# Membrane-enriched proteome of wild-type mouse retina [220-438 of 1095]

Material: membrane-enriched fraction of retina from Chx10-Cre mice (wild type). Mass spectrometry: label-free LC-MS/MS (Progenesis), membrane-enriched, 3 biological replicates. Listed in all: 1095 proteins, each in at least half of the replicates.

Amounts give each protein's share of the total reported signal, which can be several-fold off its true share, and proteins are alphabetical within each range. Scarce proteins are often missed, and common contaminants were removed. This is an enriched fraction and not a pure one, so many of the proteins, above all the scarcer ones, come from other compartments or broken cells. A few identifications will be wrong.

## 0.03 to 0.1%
Aak1 (AP2-associated protein kinase 1) [Q3UHJ0] [annotated in: cell membrane and membrane]
Aco2 (Aconitate hydratase, mitochondrial) [Q99KI0] [annotated in: mitochondrion]
Acsl3 (Fatty acid CoA ligase Acsl3) [Q9CZW4] [annotated in: mitochondrion and peroxisome]
Add1 (MGI Symbol) [ENSMUSP00000001108]
Alg2 (Alpha-1,3/1,6-mannosyltransferase ALG2) [Q9DBE8] [annotated in: endoplasmic reticulum]
Ank2 (MGI Symbol) [ENSMUSP00000126883]
Ap1b1 (MGI Symbol) [ENSMUSP00000070598]
Ap2a1 (MGI Symbol) [ENSMUSP00000082519]
Ap2b1 (AP-2 complex subunit beta) [Q9DBG3] [annotated in: cell membrane and membrane]
Api5 (Apoptosis inhibitor 5) [O35841] [annotated in: nucleus and cytoplasm]
Apoo (MICOS complex subunit Mic26) [Q9DCZ4] [annotated in: mitochondrion and endoplasmic reticulum]
Aqp4 (MGI Symbol) [ENSMUSP00000078088]
Arhgap1 (Rho GTPase-activating protein 1) [Q5FWK3] [annotated in: cytoplasm]
Atp5pf (ATP synthase peripheral stalk subunit F6, mitochondrial) [P97450] [annotated in: mitochondrion]
Basp1 (Brain acid soluble protein 1) [Q91XV3] [annotated in: cell membrane and cell projection]
Cct4 (MGI Symbol) [ENSMUSP00000020562]
Cct7 (T-complex protein 1 subunit eta) [P80313] [annotated in: cytoplasm]
Cct8 (T-complex protein 1 subunit theta) [P42932] [annotated in: cytoplasm and cytoskeleton]
Cd47 (MGI Symbol) [ENSMUSP00000023320]
Cd81 (CD81 antigen) [P35762] [annotated in: cell membrane and basolateral cell membrane]
Ckmt1 (Creatine kinase U-type, mitochondrial) [P30275] [annotated in: mitochondrion]
Cngb1 (MGI Symbol) [ENSMUSP00000112437]
Cntn1 (Contactin-1) [P12960] [annotated in: cell membrane]
Cox5a (Cytochrome c oxidase subunit 5A, mitochondrial) [P12787] [annotated in: mitochondrion]
Cox6c (Cytochrome c oxidase subunit 6C) [Q9CPQ1] [annotated in: mitochondrion]
Cp (MGI Symbol) [ENSMUSP00000003714]
Cpt1a (Carnitine O-palmitoyltransferase 1, liver isoform) [P97742] [annotated in: mitochondrion]
Crocc (Rootletin) [Q8CJ40] [annotated in: cytoplasm and cytoskeleton]
Cyb5r3 (NADH-cytochrome b5 reductase 3) [Q9DCN2] [annotated in: endoplasmic reticulum and mitochondrion]
Dctn1 (MGI Symbol) [ENSMUSP00000109546]
Ddost (Dolichyl-diphosphooligosaccharide--protein glycosyltransferase 48 kDa subunit) [O54734] [annotated in: endoplasmic reticulum]
Ddx1 (ATP-dependent RNA helicase DDX1) [Q91VR5] [annotated in: nucleus and cytoplasm]
Ddx17 (MGI Symbol) [ENSMUSP00000055535]
Ddx3x (ATP-dependent RNA helicase DDX3X) [Q62167] [annotated in: cell membrane and nucleus]
Dgke (Diacylglycerol kinase epsilon) [Q9R1C6] [annotated in: membrane and cytoplasm]
Dlat (Dihydrolipoyllysine-residue acetyltransferase component of pyruvate dehydrogenase complex, mitochondrial) [Q8BMF4] [annotated in: mitochondrion]
Dnm1 (Dynamin-1) [P39053] [annotated in: cell membrane and membrane]
Dnm1l (MGI Symbol) [ENSMUSP00000093944]
Dpysl3 (Dihydropyrimidinase-related protein 3) [Q62188] [annotated in: cytoplasm and cell projection]
ENSMUSP00000054631
Epb4.1l2 (MGI Symbol) [ENSMUSP00000090313]
Epb41 (Protein 4.1) [P48193] [annotated in: nucleus and cytoplasm]
Erlin2 (Erlin-2) [Q8BFZ9] [annotated in: endoplasmic reticulum]
Fam162a (Protein FAM162A) [Q9D6U8] [annotated in: mitochondrion]
Fkbp8 (Peptidyl-prolyl cis-trans isomerase FKBP8) [O35465] [annotated in: mitochondrion]
Gm10159 (MGI Symbol) [ENSMUSP00000082124]
Gm5451 (MGI Symbol) [ENSMUSP00000074987]
Gm5619 (MGI Symbol) [ENSMUSP00000071166]
Gnai2 (Guanine nucleotide-binding protein G(i) subunit alpha-2) [P08752] [annotated in: cytoplasm and cytoskeleton]
Gnb2 (Guanine nucleotide-binding protein G(I)/G(S)/G(T) subunit beta-2) [P62880] [annotated in: cytoplasm and perinuclear region]
Gnb3 (Guanine nucleotide-binding protein G(I)/G(S)/G(T) subunit beta-3) [Q61011]
Gng2 (Guanine nucleotide-binding protein G(I)/G(S)/G(O) subunit gamma-2) [P63213] [annotated in: cell membrane]
Gngt1 (Guanine nucleotide-binding protein G(T) subunit gamma-T1) [Q61012] [annotated in: cell membrane]
Gphn (Gephyrin) [Q8BUV3] [annotated in: postsynaptic cell membrane and cell membrane]
Gpm6b (Neuronal membrane glycoprotein M6-b) [P35803] [annotated in: membrane and cell membrane]
H3-3a (Histone H3.3) [P84244] [annotated in: nucleus and chromosome]
H3c2 (Histone H3.2) [P84228] [annotated in: nucleus and chromosome]
Hadha (Trifunctional enzyme subunit alpha, mitochondrial) [Q8BMS1] [annotated in: mitochondrion]
Hba-a2 (MGI Symbol) [ENSMUSP00000090894]
Hcn1 (Potassium/sodium hyperpolarization-activated cyclic nucleotide-gated channel 1) [O88704] [annotated in: cell membrane]
Hnrnph2 (Heterogeneous nuclear ribonucleoprotein H2) [P70333] [annotated in: nucleus and nucleoplasm]
Hp1bp3 (Heterochromatin protein 1-binding protein 3) [Q3TEA8] [annotated in: nucleus and chromosome]
Hsdl1 (Inactive hydroxysteroid dehydrogenase-like protein 1) [Q8BTX9] [annotated in: mitochondrion]
Hspd1 (60 kDa heat shock protein, mitochondrial) [P63038] [annotated in: mitochondrion]
Ilf3 (Interleukin enhancer-binding factor 3) [Q9Z1X4] [annotated in: nucleus and nucleolus]
Kcnb1 (Potassium voltage-gated channel subfamily B member 1) [Q03717] [annotated in: cell membrane and perikaryon]
Kpnb1 (Importin subunit beta-1) [P70168] [annotated in: cytoplasm and nucleus]
Lman1 (Protein ERGIC-53) [Q9D0F3] [annotated in: endoplasmic reticulum and Golgi]
Lsamp (Limbic system-associated membrane protein) [Q8BLK3] [annotated in: cell membrane]
Marchf5 (E3 ubiquitin-protein ligase MARCHF5) [Q3KNM2] [annotated in: mitochondrion and endoplasmic reticulum]
Mcu (Calcium uniporter protein, mitochondrial) [Q3UMR5] [annotated in: mitochondrion]
Mdh2 (Malate dehydrogenase, mitochondrial) [P08249] [annotated in: mitochondrion]
Mpc2 (Mitochondrial pyruvate carrier 2) [Q9D023] [annotated in: mitochondrion]
Mpp2 (MAGUK p55 subfamily member 2) [Q9WV34] [annotated in: cell projection and dendrite]
Mtch1 (Mitochondrial carrier homolog 1) [Q791T5] [annotated in: mitochondrion]
Mtco1 (Cytochrome c oxidase subunit 1) [P00397] [annotated in: mitochondrion]
Mtnd1 (NADH-ubiquinone oxidoreductase chain 1) [P03888] [annotated in: mitochondrion]
Mtnd5 (NADH-ubiquinone oxidoreductase chain 5) [P03921] [annotated in: mitochondrion]
Myef2 (Myelin expression factor 2) [Q8C854] [annotated in: nucleus]
Myo6 (Unconventional myosin-VI) [Q64331] [annotated in: Golgi and nucleus]
Ncam1 (MGI Symbol) [ENSMUSP00000110127]
Ndufa11 (MGI Symbol) [ENSMUSP00000002452]
Ndufab1 (Acyl carrier protein, mitochondrial) [Q9CR21] [annotated in: mitochondrion]
Ndufb11 (NADH dehydrogenase [ubiquinone] 1 beta subcomplex subunit 11, mitochondrial) [O09111] [annotated in: mitochondrion]
Ndufb4 (NADH dehydrogenase [ubiquinone] 1 beta subcomplex subunit 4) [Q9CQC7] [annotated in: mitochondrion]
Ndufb8 (NADH dehydrogenase [ubiquinone] 1 beta subcomplex subunit 8, mitochondrial) [Q9D6J5] [annotated in: mitochondrion]
Ndufb9 (NADH dehydrogenase [ubiquinone] 1 beta subcomplex subunit 9) [Q9CQJ8] [annotated in: mitochondrion]
Ndufs2 (NADH dehydrogenase [ubiquinone] iron-sulfur protein 2, mitochondrial) [Q91WD5] [annotated in: mitochondrion]
Nono (Non-POU domain-containing octamer-binding protein) [Q99K48] [annotated in: nucleus and nucleolus]
Nop56 (Nucleolar protein 56) [Q9D6Z1] [annotated in: nucleus and nucleolus]
Ntm (MGI Symbol) [ENSMUSP00000074578]
Opn1mw (Medium-wave-sensitive opsin 1) [O35599] [annotated in: cell membrane]
Opn1sw (Short-wave-sensitive opsin 1) [P51491] [annotated in: cell membrane and photoreceptor inner segment]
Phb1 (Prohibitin 1) [P67778] [annotated in: mitochondrion and nucleus]
Pitpna (Phosphatidylinositol transfer protein alpha isoform) [P53810] [annotated in: cytoplasm and nucleus]
Pitpnm1 (Membrane-associated phosphatidylinositol transfer protein 1) [O35954] [annotated in: cytoplasm and Golgi]
Prkca (MGI Symbol) [ENSMUSP00000062392]
Prxl2a (Peroxiredoxin-like 2A) [Q9CYH2] [annotated in: cytoplasm and secreted]
Pygb (Glycogen phosphorylase, brain form) [Q8CI94]
Rab1 (MGI Symbol) [ENSMUSP00000020358]
Rab11b (Ras-related protein Rab-11B) [P46638] [annotated in: recycling endosome membrane and cytoplasmic vesicle]
Rab1b (Ras-related protein Rab-1B) [Q9D1G1] [annotated in: cytoplasm and membrane]
Rab2a (Ras-related protein Rab-2A) [P53994] [annotated in: endoplasmic reticulum and melanosome]
Rab3c (MGI Symbol) [ENSMUSP00000022210]
Ran (GTP-binding nuclear protein Ran) [P62827] [annotated in: nucleus and cytoplasm]
Reep6 (Receptor expression-enhancing protein 6) [Q9JM62] [annotated in: endoplasmic reticulum and cytoplasmic vesicle]
Rgs9bp (Regulator of G-protein signaling 9-binding protein) [Q148R9] [annotated in: membrane]
Rhot1 (Mitochondrial Rho GTPase 1) [Q8BG51] [annotated in: mitochondrion]
Rpl14 (MGI Symbol) [ENSMUSP00000077118]
Rpl18a (Large ribosomal subunit protein eL20) [P62717] [annotated in: cytoplasm]
Rpl19 (Large ribosomal subunit protein eL19) [P84099] [annotated in: cytoplasm]
Rpl24 (Large ribosomal subunit protein eL24) [Q8BP67] [annotated in: cytoplasm]
Rpl27a-ps1 (MGI Symbol) [ENSMUSP00000074843]
Rpl8 (Large ribosomal subunit protein uL2) [P62918] [annotated in: cytoplasm]
Rps11 (Small ribosomal subunit protein uS17) [P62281] [annotated in: cytoplasm and nucleus]
Rps16 (Small ribosomal subunit protein uS9) [P14131] [annotated in: cytoplasm and nucleus]
Rps17 (Small ribosomal subunit protein eS17) [P63276] [annotated in: cytoplasm and nucleus]
Rps2 (Small ribosomal subunit protein uS5) [P25444] [annotated in: cytoplasm and nucleus]
Rps26 (Small ribosomal subunit protein eS26) [P62855] [annotated in: cytoplasm and cytosol]
Rps3a (Small ribosomal subunit protein eS1) [P97351] [annotated in: cytoplasm and nucleus]
Rps7 (Small ribosomal subunit protein eS7) [P62082] [annotated in: cytoplasm and cytoskeleton]
Scamp1 (Secretory carrier-associated membrane protein 1) [Q8K021] [annotated in: Golgi and recycling endosome membrane]
Sec22b (Vesicle-trafficking protein SEC22b) [O08547] [annotated in: endoplasmic reticulum and Golgi]
Sf3b1 (MGI Symbol) [ENSMUSP00000027127]
Sh3gl2 (Endophilin-A1) [Q62420] [annotated in: cytoplasm and membrane]
Slc1a1 (Excitatory amino acid transporter 3) [P51906] [annotated in: cell membrane and apical cell membrane]
Slc1a2 (Excitatory amino acid transporter 2) [P43006] [annotated in: cell membrane]
Slc24a1 (Sodium/potassium/calcium exchanger 1) [Q91WD8] [annotated in: cell membrane]
Slc2a3 (Solute carrier family 2, facilitated glucose transporter member 3) [P32037] [annotated in: cell membrane and perikaryon]
Slc6a11 (Sodium- and chloride-dependent GABA transporter 3) [P31650] [annotated in: cell membrane]
Slmap (Sarcolemmal membrane-associated protein) [Q3URD3] [annotated in: cell membrane and sarcolemma]
Snrnp200 (U5 small nuclear ribonucleoprotein 200 kDa helicase) [Q6P4T2] [annotated in: nucleus]
Syngr1 (Synaptogyrin-1) [O55100] [annotated in: cytoplasmic vesicle and secretory vesicle]
Tln2 (MGI Symbol) [ENSMUSP00000035272]
Tmed10 (Transmembrane emp24 domain-containing protein 10) [Q9D1D4] [annotated in: endoplasmic reticulum and Golgi]
Tmem65 (Transmembrane protein 65) [Q4VAE3] [annotated in: cell membrane and mitochondrion]
Tnpo1 (MGI Symbol) [ENSMUSP00000043508]
Tomm40 (Mitochondrial import receptor subunit TOM40 homolog) [Q9QYA2] [annotated in: mitochondrion]
Top2b (DNA topoisomerase 2-beta) [Q64511] [annotated in: nucleus and nucleolus]
Tpi1 (MGI Symbol) [ENSMUSP00000024223]
Tsn (Translin) [Q62348] [annotated in: cytoplasm and nucleus]
Uqcrh (Cytochrome b-c1 complex subunit 6, mitochondrial) [P99028] [annotated in: mitochondrion]
Vapa (Vesicle-associated membrane protein-associated protein A) [Q9WV55] [annotated in: endoplasmic reticulum and cell membrane]
Vapb (MGI Symbol) [ENSMUSP00000064699]
Xpo1 (MGI Symbol) [ENSMUSP00000020538]
Ywhab (14-3-3 protein beta/alpha) [Q9CQV8] [annotated in: cytoplasm and melanosome]
Ywhae (14-3-3 protein epsilon) [P62259] [annotated in: nucleus and cytoplasm]
Ywhaq (14-3-3 protein theta) [P68254] [annotated in: cytoplasm]

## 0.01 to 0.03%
Aars1 (Alanine--tRNA ligase, cytoplasmic) [Q8BGQ7] [annotated in: cytoplasm and nucleus]
Aldh3a2 (MGI Symbol) [ENSMUSP00000067767]
Ap3b2 (AP-3 complex subunit beta-2) [Q9JME5] [annotated in: cytoplasmic vesicle and clathrin-coated vesicle membrane]
Apool (MICOS complex subunit Mic27) [Q78IK4] [annotated in: mitochondrion]
Arl6ip5 (PRA1 family protein 3) [Q8R5J9] [annotated in: endoplasmic reticulum and cell membrane]
Atp1a2 (Sodium/potassium-transporting ATPase subunit alpha-2) [Q6PIE5] [annotated in: membrane and cell membrane]
Atp6v1d (V-type proton ATPase subunit D) [P57746] [annotated in: membrane and cytoplasmic vesicle]
Atp6v1e1 (V-type proton ATPase subunit E 1) [P50518] [annotated in: apical cell membrane and cytoplasmic vesicle]
Bdh1 (D-beta-hydroxybutyrate dehydrogenase, mitochondrial) [Q80XN0] [annotated in: mitochondrion]
Cct5 (T-complex protein 1 subunit epsilon) [P80316] [annotated in: cytoplasm and cytoskeleton]
Cdc42 (Cell division control protein 42 homolog) [P60766] [annotated in: cell membrane and midbody]
Cdipt (CDP-diacylglycerol--inositol 3-phosphatidyltransferase) [Q8VDP6] [annotated in: endoplasmic reticulum and cell membrane]
Ctnnb1 (Catenin beta-1) [Q02248] [annotated in: cytoplasm and nucleus]
Cyb5r1 (NADH-cytochrome b5 reductase 1) [Q9DB73] [annotated in: membrane]
Ddx6 (MGI Symbol) [ENSMUSP00000096435]
Eef1a2 (Elongation factor 1-alpha 2) [P62631] [annotated in: endoplasmic reticulum]
Eef1g (Elongation factor 1-gamma) [Q9D8N0]
Eif4a1 (MGI Symbol) [ENSMUSP00000099649]
Elavl1 (ELAV-like protein 1) [P70372] [annotated in: cytoplasm and nucleus]
Faf2 (FAS-associated factor 2) [Q3TDN2] [annotated in: cytoplasm and lipid droplet]
Ganab (Neutral alpha-glucosidase AB) [Q8BHN3] [annotated in: endoplasmic reticulum and Golgi]
Gk (Glycerol kinase) [Q64516] [annotated in: mitochondrion and nucleus]
Glg1 (MGI Symbol) [ENSMUSP00000003404]
Gm10036 (MGI Symbol) [ENSMUSP00000078670]
Gm9755 (MGI Symbol) [ENSMUSP00000091180]
Gng3 (Guanine nucleotide-binding protein G(I)/G(S)/G(O) subunit gamma-3) [P63216] [annotated in: cell membrane]
Got2 (Aspartate aminotransferase, mitochondrial) [P05202] [annotated in: mitochondrion and cell membrane]
Gpr37 (Prosaposin receptor GPR37) [Q9QY42] [annotated in: cell projection and dendrite]
H2az1 (Histone H2A.Z) [P0C0S6] [annotated in: nucleus and chromosome]
Hnrnpa0 (Heterogeneous nuclear ribonucleoprotein A0) [Q9CX86] [annotated in: nucleus]
Hnrnpa2b1 (Heterogeneous nuclear ribonucleoproteins A2/B1) [O88569] [annotated in: nucleus and nucleoplasm]
Hnrnpul2 (Heterogeneous nuclear ribonucleoprotein U-like protein 2) [Q00PI9] [annotated in: nucleus]
Hsp90b1 (Endoplasmin) [P08113] [annotated in: endoplasmic reticulum and sarcoplasmic reticulum lumen]
Ipo5 (Importin-5) [Q8BKC5] [annotated in: cytoplasm and nucleus]
Lrguk (Leucine-rich repeat and guanylate kinase domain-containing protein) [Q9D5S7] [annotated in: cytoplasmic vesicle and secretory vesicle]
Lrrc59 (Leucine-rich repeat-containing protein 59) [Q922Q8] [annotated in: microsome membrane and endoplasmic reticulum]
Mpdu1 (MGI Symbol) [ENSMUSP00000018905]
Mtarc2 (Mitochondrial amidoxime reducing component 2) [Q922Q1] [annotated in: mitochondrion and peroxisome]
Mtnd4 (NADH-ubiquinone oxidoreductase chain 4) [P03911] [annotated in: mitochondrion]
Mxra7 (Matrix-remodeling-associated protein 7) [Q9CZH7] [annotated in: membrane]
Napb (Beta-soluble NSF attachment protein) [P28663] [annotated in: membrane]
Nceh1 (Neutral cholesterol ester hydrolase 1) [Q8BLF1] [annotated in: cell membrane and microsome]
Ndrg2 (Protein NDRG2) [Q9QYG0] [annotated in: cytoplasm and perinuclear region]
Ndufa12 (NADH dehydrogenase [ubiquinone] 1 alpha subcomplex subunit 12) [Q7TMF3] [annotated in: mitochondrion]
Ndufs1 (NADH-ubiquinone oxidoreductase 75 kDa subunit, mitochondrial) [Q91VD9] [annotated in: mitochondrion]
Ndufv1 (NADH dehydrogenase [ubiquinone] flavoprotein 1, mitochondrial) [Q91YT0] [annotated in: mitochondrion]
Negr1 (MGI Symbol) [ENSMUSP00000041132]
Nt5e (5'-nucleotidase) [Q61503] [annotated in: cell membrane]
Opa1 (Dynamin-like GTPase OPA1, mitochondrial) [P58281] [annotated in: mitochondrion]
Otub1 (Ubiquitin thioesterase OTUB1) [Q7TQI3] [annotated in: cytoplasm]
Prom1 (MGI Symbol) [ENSMUSP00000073751]
Ptbp2 (Polypyrimidine tract-binding protein 2) [Q91Z31] [annotated in: nucleus]
Rab10 (Ras-related protein Rab-10) [P61027] [annotated in: cytoplasmic vesicle membrane and Golgi]
Rack1 (Small ribosomal subunit protein RACK1) [P68040] [annotated in: cell membrane and cytoplasm]
Rhoa (Transforming protein RhoA) [Q9QUI0] [annotated in: cell membrane and cytoplasm]
Rmdn3 (Regulator of microtubule dynamics protein 3) [Q3UJU9] [annotated in: mitochondrion and cytoplasm]
Rpl10 (Large ribosomal subunit protein uL16) [Q6ZWV3] [annotated in: cytoplasm]
Rpl13a-ps1 (MGI Symbol) [ENSMUSP00000071763]
Sar1a (MGI Symbol) [ENSMUSP00000020285]
Sdhc (Succinate dehydrogenase cytochrome b560 subunit, mitochondrial) [Q9CZB0] [annotated in: mitochondrion]
Slc17a7 (Vesicular glutamate transporter 1) [Q3TXX4] [annotated in: cytoplasmic vesicle and secretory vesicle]
Stoml2 (Stomatin-like protein 2, mitochondrial) [Q99JB2] [annotated in: cell membrane and mitochondrion]
Synj1 (MGI Symbol) [ENSMUSP00000023696]
Tcp1 (T-complex protein 1 subunit alpha) [P11983] [annotated in: cytoplasm and cytosol]
Tmx1 (Thioredoxin-related transmembrane protein 1) [Q8VBT0] [annotated in: endoplasmic reticulum and mitochondrion]
Tomm22 (Mitochondrial import receptor subunit TOM22 homolog) [Q9CPQ3] [annotated in: mitochondrion]
Ttyh1 (Protein tweety homolog 1) [Q9D3A9] [annotated in: cell membrane]
Tubal3 (Tubulin alpha chain-like 3) [Q3UX10] [annotated in: cytoplasm and cytoskeleton]
Tubb2b (Tubulin beta-2B chain) [Q9CWF2] [annotated in: cytoplasm and cytoskeleton]
Usp5 (Ubiquitin carboxyl-terminal hydrolase 5) [P56399] [annotated in: cytoplasm and stress granule]
Vcp (Transitional endoplasmic reticulum ATPase) [Q01853] [annotated in: cytoplasm and cytosol]